Title: FAH, Fumarylacetoacetase, Macaca mulatta

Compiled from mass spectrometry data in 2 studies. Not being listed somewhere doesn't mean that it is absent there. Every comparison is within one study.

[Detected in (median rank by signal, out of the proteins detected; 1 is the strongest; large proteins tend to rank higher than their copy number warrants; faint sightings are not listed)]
  liver | #76 of 4900 (1 study)
  kidney | #220 of 5900 (1 study)
  thymus | #1100 of 6800 (1 study)
  aortic arch | #910 of 4800 (1 study)
  seminal plasma | #610 of 1600 (1 study)
  lung | #1200 of 6200 (1 study)
  adrenal gland | #1400 of 7100 (1 study)
  fallopian tube | #1300 of 6400 (1 study)
  uterus | #1200 of 4800 (1 study)
  spleen | #1400 of 6400 (1 study)
  thyroid gland | #1200 of 5000 (1 study)
  pancreas | #1300 of 5300 (1 study)
  duodenum | #1400 of 5900 (1 study)
  femoral artery | #1100 of 3500 (1 study)
  skin of back | #1400 of 5300 (1 study)
  stomach | #1700 of 6600 (1 study)
  carotid artery | #1400 of 4500 (1 study)
  hippocampus | #1600 of 5800 (1 study)
  facial skin | #1400 of 3400 (1 study)
  pituitary gland | #2000 of 7200 (1 study)
  femoral vein | #1400 of 3300 (1 study)
  cecum | #2000 of 6500 (1 study)
  ovary | #1800 of 4400 (1 study)
  hypothalamus | #2200 of 6100 (1 study)
  ileocecum | #2200 of 5300 (1 study)
  heart | #1800 of 3300 (1 study)
  supramarginal gyrus | #3100 of 6200 (1 study)
  superior temporal gyrus | #3100 of 6000 (1 study)
  frontal pole | #3100 of 6000 (1 study)